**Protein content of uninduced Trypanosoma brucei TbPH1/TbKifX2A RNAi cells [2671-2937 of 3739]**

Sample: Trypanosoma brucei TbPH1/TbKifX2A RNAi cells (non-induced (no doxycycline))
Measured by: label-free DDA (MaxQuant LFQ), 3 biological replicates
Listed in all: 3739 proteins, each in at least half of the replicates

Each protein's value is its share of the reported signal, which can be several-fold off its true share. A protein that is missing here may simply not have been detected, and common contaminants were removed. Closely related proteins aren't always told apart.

Tb927.11.11430 (cullin 1, putative): 31 ppm; Tb927.11.16740 (chaperone protein DnaJ, putative): 31 ppm; Tb927.6.1920 (hypothetical protein, conserved): 31 ppm; Tb927.10.12590 (hypothetical protein, conserved): 31 ppm; Tb927.6.4340 (small nuclear ribonucleoprotein, putative): 31 ppm; Tb927.8.4460 (Domain of Unknown Function (DUF1042), putative): 31 ppm; Tb927.10.4660 (Transcription factor S-II (TFIIS), central domain containing protein, putative): 31 ppm; Tb927.6.3110 (cdc2-related protein kinase 11, putative): 31 ppm; Tb927.4.2600 (SUMO-interacting motif-containing protein): 31 ppm; Tb927.11.8040 (LSU ribosomal protein, mitochondrial, putative): 31 ppm; Tb927.6.2670 (Nudix hydrolase 4): 31 ppm; Tb927.6.5090 (hypothetical protein, conserved): 31 ppm; Tb927.5.500 (hypothetical protein, conserved): 31 ppm; Tb927.7.7250 (Ankyrin repeats (3 copies), putative): 31 ppm.
Tb927.11.1410 (class I transcription factor A, subunit 3): 31 ppm; Tb927.11.15800 (Cytokinesis initiation factor 1): 31 ppm; Tb927.6.3610 (SET domain containing protein, putative): 31 ppm; Tb927.3.4890 (ubiquinone biosynthesis protein COQ7 homolog, putative): 31 ppm; Tb927.1.2580 (exosome-associated protein 1): 31 ppm; Tb927.11.6710 (predicted tetratricopeptide repeat (TPR) protein): 31 ppm; Tb927.11.7420 (phosphoadenosine phosphosulfate reductase-like protein): 31 ppm; Tb927.9.1770 (Zn-finger in Ran binding protein and others/SPRY domain/HECT-domain (ubiquitin-transferase), putative): 31 ppm; Tb927.7.3070 (UAA transporter family, putative): 31 ppm; Tb927.4.2580 (hypothetical protein, conserved): 31 ppm, detected in 2 of 3; Tb927.5.2820 (Serine/threonine-protein kinase NEK6, putative): 31 ppm; Tb927.7.730 (Component of motile flagella 49): 31 ppm; Tb927.7.1500 (Cytosolic Fe-S cluster assembly factor CFD1, putative): 31 ppm; Tb927.5.4100 (WD domain, G-beta repeat, putative): 31 ppm.
Tb927.10.4470 (Uncharacterized protein): 31 ppm; Tb927.11.13890 (AKAP7 25 RNA ligase-like domain containing protein, putative): 31 ppm; Tb927.11.13910 (NADH dehydrogenase (ubiquinone) 1 alpha subcomplex subunit, putative): 31 ppm; Tb927.6.1890 (hypothetical protein, conserved): 31 ppm; Tb927.1.1720 (cyclophilin 15, putative): 31 ppm; Tb927.9.5590 (DNA topoisomerase ii): 31 ppm; Tb927.2.4050 (hypothetical protein, conserved): 31 ppm; Tb927.10.14800 (mitogen-activated protein kinase 9, putative): 31 ppm; Tb927.2.2860 (hypothetical protein, conserved): 31 ppm; Tb927.11.15700 (hypothetical protein, conserved): 31 ppm; Tb927.3.1280 (NPL4 family, putative): 31 ppm; Tb927.2.4780 (hypothetical protein, conserved): 31 ppm; Tb927.8.7790 (zinc finger domain, LSD1 subclass, putative): 31 ppm; Tb927.11.10620 (hypothetical protein, conserved): 31 ppm.
Tb927.5.3360 (mitochondrial ribosomal protein L2): 31 ppm; Tb927.3.620 (ATP-dependent DEAD/H RNA helicase, putative): 31 ppm; Tb927.9.1350 (hypothetical protein, conserved): 31 ppm; Tb927.10.8410 (hypothetical protein, conserved): 31 ppm; Tb927.9.4420 (Beat-regulation protein): 31 ppm; Tb927.11.1210 (Domain of unknown function (DUF4470)/Domain of unknown function (DUF4471), putative): 31 ppm; Tb927.8.5420 (methyltransferase domain containing protein, putative): 30 ppm; Tb927.7.5670 (hypothetical protein, conserved): 30 ppm; Tb927.8.7510 (p-nitrophenylphosphatase, putative): 30 ppm; Tb927.9.10350 (Snf7, putative): 30 ppm; Tb927.10.4220 (hypothetical protein, conserved): 30 ppm; Tb927.7.7240 (leucine-rich repeat protein (LRRP), putative): 30 ppm; Tb927.5.3920 (Peroxisome biogenesis factor 6): 30 ppm; Tb927.9.9580 (tubulin tyrosine ligase protein, putative): 30 ppm.
Tb11.v5.0487 (Programmed cell death protein 2, C-terminal putative domain containing protein, putative): 30 ppm; Tb927.10.7670 (Protein of unknown function (DUF2962), putative): 30 ppm; Tb927.5.3410 (Mitochondrial ribosomal protein L9): 30 ppm; Tb927.1.1000 (developmentally regulated phosphoprotein): 30 ppm; Tb927.11.14980 (mitochondrial ribosomal protein L38): 30 ppm; Tb927.11.9960 (Protein of unknown function (DUF2870), putative): 30 ppm; Tb927.5.1030 (Iron-sulfur assembly protein 2): 30 ppm; Tb927.10.15430 (Ankyrin repeats (3 copies), putative): 30 ppm; Tb927.11.8180 (hypothetical protein, conserved): 30 ppm; Tb927.4.4050 (glycosomal transporter (GAT1)): 30 ppm, detected in 2 of 3; Tb927.11.12720 (hypothetical protein, conserved): 30 ppm; Tb927.6.2650 (nucleolar mif4g domain-containing protein 1): 30 ppm; Tb927.10.12850 (ttaggg binding factor): 30 ppm; Tb927.11.5420 (hypothetical protein, conserved): 30 ppm.
Tb927.11.13810 (ATP- dependent RNA helicase, putative): 30 ppm; Tb927.1.1120 (ribosomal RNA-processing protein 8, putative): 30 ppm; Tb927.11.12830 (acyl-CoA binding protein, putative): 30 ppm; Tb927.5.2100 (RNA-binding protein, putative): 30 ppm; Tb927.9.11300 (Mitochondrial ribosomal protein S17): 30 ppm; Tb927.5.3230 (hypothetical protein, conserved): 30 ppm; Tb927.1.3880 (Fusaric acid resistance protein-like, putative): 30 ppm; Tb927.4.5170 (ribosomal protein L7/L12, putative): 30 ppm; Tb927.11.10400 (SSU ribosomal protein, mitochondrial, putative): 30 ppm; Tb927.11.13400 (Bromodomain, putative): 30 ppm; Tb927.10.16170 (potassium voltage-gated channel, putative): 30 ppm; Tb927.10.12180 (hypothetical protein, conserved): 30 ppm; Tb927.3.4380 (sorting assembly machinery 50 kDa subunit, putative): 30 ppm; Tb927.10.5990 (Centrosomal protein of 57 kDa, putative): 30 ppm.
Tb927.11.9630 (Snf7, putative): 30 ppm; Tb927.6.4120 (GTPase activating protein, putative): 30 ppm; Tb927.8.1430 (SSU ribosomal protein, mitochondrial, putative): 30 ppm; Tb927.1.3050 (tRNA (Uracil-5-)-methyltransferase, putative): 30 ppm; Tb927.8.6250 (Nucleoporin NUP76): 30 ppm; Tb927.6.3690 (pre-mRNA cleavage complex II Clp1-like, conserved): 30 ppm; Tb927.11.13080 (hypothetical protein, conserved): 30 ppm; Tb927.10.13140 (hypothetical protein, conserved): 30 ppm; Tb927.6.5050 (V-type ATPase, C subunit, putative): 30 ppm; Tb927.10.2800 (mitochondrial ribosomal protein s6): 30 ppm; Tb927.8.4800 (hypothetical protein, conserved): 30 ppm; Tb11.v5.0553 (ubiquitin hydrolase, putative): 30 ppm; Tb927.7.910 (hypothetical protein, conserved): 30 ppm; Tb927.10.9240 (Tir chaperone protein (CesT) family, putative): 30 ppm.
Tb927.4.4320 (divalent cation tolerance protein, putative): 30 ppm; Tb927.10.840 (Flagellum attachment zone protein 6): 30 ppm; Tb927.5.2130 (Lariat debranching enzyme, C-terminal domain containing protein, putative): 30 ppm; Tb927.4.2220 (TPR-repeat-containing chaperone protein DNAJ, putative): 30 ppm; Tb927.8.4870 (Component of motile flagella 6): 29 ppm; Tb927.6.2380 (hypothetical protein, conserved): 29 ppm; Tb927.11.2580 (Present in the outer mitochondrial membrane proteome 11): 29 ppm; Tb927.9.7980 (hypothetical protein, conserved): 29 ppm; Tb927.8.6480 (folate-binding protein YgfZ, putative): 29 ppm; Tb927.6.2130 (nuclear movement protein, putative): 29 ppm; Tb927.11.5190 (leucine-rich repeat protein (LRRP), putative): 29 ppm; Tb927.11.11470 (kinetoplast ribosomal PPR-repeat containing protein 14): 29 ppm; Tb927.11.5270 (ubiquitin carboxyl-terminal hydrolase, putative): 29 ppm; Tb927.2.5820 (hypothetical protein, conserved): 29 ppm.
Tb927.4.1070 (Mitochondrial ribosomal protein L13): 29 ppm; Tb927.2.4280 (kinetoplastid-specific dual specificity phosphatase, putative): 29 ppm; Tb927.11.3680 (calmodulin, putative): 29 ppm; Tb927.6.2940 (phosphopantothenoylcysteine decarboxylase, putative): 29 ppm; Tb927.11.9760 (hypothetical protein, conserved): 29 ppm; Tb927.8.3070 (hypothetical protein, conserved): 29 ppm; Tb927.10.2040 (STE group serine/threonine-protein kinase, putative): 29 ppm; Tb927.11.12030 (hypothetical protein, conserved): 29 ppm; Tb927.10.1130 (dynein arm light chain, axonemal, putative): 29 ppm; Tb927.8.2860 (hypothetical protein, conserved): 29 ppm; Tb927.6.2080 (Mitochondrial SSU ribosomal protein, putative): 29 ppm; Tb927.10.8640 (Galactose oxidase, central domain containing protein, putative): 29 ppm; Tb927.7.6680 (STE/STE11 serine/threonine-protein kinase, putative): 29 ppm; Tb927.11.14460 (ADP-ribosylation factor GTPase activating protein 1, putative): 29 ppm.
Tb927.11.15000 (survival of motor neuron (SMN)-like protein): 29 ppm, detected in 2 of 3; Tb927.10.11570 (hypothetical protein, conserved): 29 ppm; Tb927.10.380 (kinetoplast ribosomal PPR-repeat containing protein 5): 29 ppm; Tb927.6.3090 (microtubule associated protein xmap215): 29 ppm; Tb927.10.15440 (hypothetical protein, conserved): 29 ppm; Tb11.v5.1039 (nuclear cap binding complex subunit CBP110, putative): 29 ppm; Tb927.9.10850 (Splicing factor 3B subunit 10 (SF3b10), putative): 29 ppm; Tb927.6.2890 (single strand-specific nuclease, putative): 29 ppm; Tb927.6.2370 (ubiquitin-protein ligase, putative): 29 ppm; Tb927.7.3290 (WD domain, G-beta repeat, putative): 29 ppm; Tb927.3.5250 (Zinc finger CCCH domain-containing protein 8): 29 ppm; Tb927.8.1090: 29 ppm; Tb927.8.5370 (hypothetical protein, conserved): 29 ppm; Tb927.1.4180 (leucine-rich repeat protein (LRRP), putative): 29 ppm.
Tb927.11.1440 (hypothetical protein, conserved): 29 ppm; Tb927.3.690 (CMGC/RCK protein kinase, putative): 29 ppm; Tb927.11.2000 (Cupin-like domain containing protein, putative): 29 ppm; Tb927.11.3340 (KKT-interacting protein 12): 29 ppm; Tb927.4.2410 (Glycosyl hydrolase family 65 central catalytic domain/Haloacid dehalogenase-like hydrolase, putative): 29 ppm; Tb927.2.3370 (UDP-Gal or UDP-GlcNAc-dependent glycosyltransferase, putative): 29 ppm; Tb927.9.7690 (SUMO-interacting motif-containing protein): 29 ppm; Tb927.4.4160 (RNA editing mediator complex protein 5): 29 ppm; Tb927.2.3160 (Gar1/Naf1 RNA binding region, putative): 29 ppm; Tb927.9.13350 (hypothetical protein, conserved): 29 ppm; Tb927.10.1620 (phosphoserine/threonine/tyrosine-binding protein, putative): 29 ppm; Tb927.10.7750 (hypothetical protein, conserved): 28 ppm; Tb927.3.2050 (Minicircle replication factor 172): 28 ppm; Tb927.7.1380 (hypothetical protein, conserved): 28 ppm.
Tb927.11.1420 (hypothetical protein, conserved): 28 ppm; Tb927.3.3680 (hypothetical protein, conserved): 28 ppm; Tb927.5.3580 (phosphoglycerate mutase protein, putative): 28 ppm; Tb927.4.3770 (calcium/calmodulin-dependent protein kinase, putative): 28 ppm; Tb927.4.4860 (amino acid transporter 8, putative): 28 ppm; Tb927.11.7240 (nexin-dynein regulatory complex 2): 28 ppm; Tb927.7.4620 (hypothetical protein, conserved): 28 ppm; Tb927.5.4320 (Pre-mRNA polyadenylation factor FIP1): 28 ppm; Tb927.10.1830 (syntaxin, putative): 28 ppm; Tb927.3.3830 (hypothetical protein, conserved): 28 ppm; Tb927.9.5300 (kinetoplast ribosomal PPR-repeat containing protein 16): 28 ppm; Tb927.1.3270 (BRO1 domain-containing protein): 28 ppm; Tb927.10.9640 (hypothetical protein, conserved): 28 ppm; Tb927.10.1900 (DNA topoisomerase IA, putative): 28 ppm.
Tb927.8.2240 (Tryptophanyl-tRNA synthetase 2): 28 ppm; Tb927.8.6450 (inhibitor of cysteine peptidase): 28 ppm; Tb927.11.11940 (protein phosphatase 2A, putative): 28 ppm; Tb927.11.1110 (calpain, putative): 28 ppm; Tb927.6.3040 (small GTP-binding protein Rab28, putative): 28 ppm; Tb927.11.13860 (hypothetical protein, conserved): 28 ppm; Tb927.10.3160 (hypothetical protein, conserved): 28 ppm; Tb927.6.1730 (hypothetical protein, conserved): 28 ppm; Tb927.3.2950 (ribonuclease inhibitor- like protein): 28 ppm; Tb927.7.3630 (TPR-repeat-containing chaperone protein DNAJ, putative): 28 ppm; Tb927.9.10880 (hypothetical protein, conserved): 28 ppm; Tb927.11.9970 (Small acidic protein family, putative): 28 ppm; Tb927.1.1390 (Uncharacterized protein): 28 ppm; Tb927.6.670 (exosome complex component RRP45): 28 ppm.
Tb927.9.12330 (thioredoxin, putative): 28 ppm; Tb927.10.12290 (UDP-Gal or UDP-GlcNAc-dependent glycosyltransferase, putative): 28 ppm; Tb927.10.2270 (vacuolar protein sorting-associated protein 35, putative): 28 ppm; Tb927.7.3310 (Radial spoke head 1 homolog, putative): 28 ppm; Tb927.2.5120 (Vesicle-associated membrane protein 7): 28 ppm; Tb927.5.3610 (adaptor complex protein (AP) 3 delta subunit 1, putative): 28 ppm; Tb927.11.16050 (CS domain/TPR repeat, putative): 28 ppm; Tb927.11.15180 (hypothetical protein, conserved): 28 ppm, detected in 2 of 3; Tb927.10.8080 (Uncharacterized conserved protein (DUF2042), putative): 28 ppm; Tb927.7.5030 (hypothetical protein, conserved): 28 ppm; Tb927.11.16660 (Dopey, N-terminal, putative): 28 ppm; Tb927.11.10080 (LSU ribosomal protein, mitochondrial, putative): 28 ppm, detected in 2 of 3; Tb927.10.9760 (alternative oxidase): 27 ppm; Tb927.11.2630 (diphthamide biosynthesis enzyme Dph1/Dph2 domain containing protein, putative): 27 ppm.
Tb11.v5.0207 (neurobeachin/beige protein, putative): 27 ppm; Tb927.7.7320 (hypothetical protein, conserved): 27 ppm; Tb927.11.16610 (zinc-finger of a C2HC-type, putative): 27 ppm; Tb927.7.2310 (DNA primase small subunit, putative): 27 ppm; Tb927.11.4230 (hypothetical protein, conserved): 27 ppm; Tb927.11.5880 (Mitoribosomal LSU assembly factor 23): 27 ppm; Tb927.3.5330 (centaurin beta 5): 27 ppm; Tb927.10.12030 (hypothetical protein, conserved): 27 ppm; Tb927.10.11350 (LSU ribosomal protein, mitochondrial, putative): 27 ppm; Tb927.10.9030 (Mechanosensitive ion channel MscS, putative): 27 ppm; Tb927.10.11210 (hypothetical protein, conserved): 27 ppm; Tb927.2.6100 (hypothetical protein, conserved): 27 ppm; Tb927.10.14340 (hypothetical protein, conserved): 27 ppm; Tb927.7.310 (Prostaglandin E synthase, putative): 27 ppm.
Tb927.9.9090 (WD domain, G-beta repeat, putative): 27 ppm; Tb927.7.1710 (eukaryotic peptide chain release factor subunit 1, putative): 27 ppm; Tb927.7.3700 (hypothetical protein, conserved): 27 ppm; Tb927.11.2330 (molybdopterin synthase sulphurylase protein, putative): 27 ppm; Tb927.7.3200 (hypothetical protein, conserved): 27 ppm; Tb927.11.810 (hypothetical protein, conserved): 27 ppm; Tb927.9.7070 (exosome complex exonuclease RRP40): 27 ppm; Tb927.10.3120 (cytochrome c oxidase assembly protein COX11, putative): 27 ppm; Tb927.7.1770 (Mini-chromosome maintenance complex-binding protein): 27 ppm; Tb927.6.3920 (hypothetical protein, conserved): 27 ppm; Tb927.7.740 (chaperone protein DnaJ, putative): 27 ppm; Tb927.11.5200 (hypothetical protein, conserved): 27 ppm; Tb927.4.2890 (hypothetical protein, conserved): 27 ppm; Tb927.11.16630 (major facilitator superfamily, putative): 27 ppm.
Tb927.9.11140 (hypothetical protein, conserved): 27 ppm; Tb927.11.12310 (cdc2-related kinase 12): 27 ppm; Tb927.11.8190 (DNA repair protein RAD51): 27 ppm; Tb927.10.6180 (FLA1-like protein): 27 ppm; Tb927.9.15490 (ADP-ribosylation factor GTPase activating protein, putative): 27 ppm; Tb927.11.1750 (hypothetical protein, conserved): 27 ppm; Tb927.3.980 (hypothetical protein, conserved): 27 ppm; Tb927.11.9320 (hypothetical protein, conserved): 27 ppm; Tb927.6.1250 (Mitochondrial SSU ribosomal protein 29): 27 ppm; Tb927.6.740 (ATP-dependent DEAH-box RNA helicase, putative): 26 ppm; Tb927.11.8390 (hypothetical protein, conserved): 26 ppm; Tb927.5.4030 (U6 snRNA-associated Sm-like protein LSm7p): 26 ppm; Tb927.6.1270 (PITH domain-containing protein): 26 ppm; Tb927.10.3340 (CMGC/MAPK protein kinase, putative): 26 ppm.
Tb927.9.1510 (D-ala D-ala ligase C-terminus/SET domain containing protein, putative): 26 ppm; Tb927.11.6420 (hypothetical protein, conserved): 26 ppm; Tb927.3.3400 (kinesin, putative): 26 ppm; Tb927.11.16870 (NADH-ubiquinone oxidoreductase B8 subunit): 26 ppm; Tb927.10.7310 (terminal uridylyltransferase 3, putative): 26 ppm; Tb927.10.1930 (hypothetical protein, conserved): 26 ppm; Tb927.3.3440 (phytanoyl-CoA dioxygenase (PhyH), putative): 26 ppm; Tb927.10.5500 (NADH-ubiquinone oxidoreductase complex I subunit, putative): 26 ppm; Tb927.10.1870 (LSU ribosomal protein, mitochondrial, putative): 26 ppm; Tb927.6.3570 (tubulin-tyrosine ligase-like protein, conserved): 26 ppm; Tb927.11.6810 (tubulin-tyrsoine ligase-like protein, putative): 26 ppm; Tb927.7.4510 (Domain of unknown function (DUF4201), putative): 26 ppm; Tb927.11.15630 (NOL1/NOP2/sun family, putative): 26 ppm; Tb927.9.11850 (structural maintenance of chromosome 1, putative): 26 ppm.
Tb927.2.4870 (kinetoplastid-specific dual specificity phosphatase, putative): 26 ppm; Tb927.8.4940 (hypothetical protein, conserved): 26 ppm; Tb927.4.2850 (hypothetical protein, conserved): 26 ppm; Tb927.4.2680 (Zeta toxin, putative): 26 ppm; Tb927.5.3240 (hypothetical protein, conserved): 26 ppm; Tb927.11.4840 (hypothetical protein, conserved): 26 ppm; Tb927.10.9330 (hypothetical protein, conserved): 26 ppm; Tb927.11.9340 (Galactose oxidase, central domain containing protein, putative): 26 ppm, detected in 2 of 3; Tb927.6.3680 (Present in the outer mitochondrial membrane proteome 31): 26 ppm; Tb927.1.3910 (Anaphase-promoting complex subunit CDC23): 26 ppm; Tb927.5.980 (2OG-Fe(II) oxygenase superfamily, putative): 26 ppm; Tb927.10.340 (mitochondrial structure specific endonuclease I (SSE-1), putative): 26 ppm; Tb927.8.4250 (NADH dehydrogenase (ubiquinone) 1 alpha subcomplex subunit, putative): 26 ppm; Tb927.11.1390 (class I transcription factor A, subunit 1): 26 ppm.
Tb927.10.8330 (S. cerevisiae PSP1 homologue, putative): 26 ppm.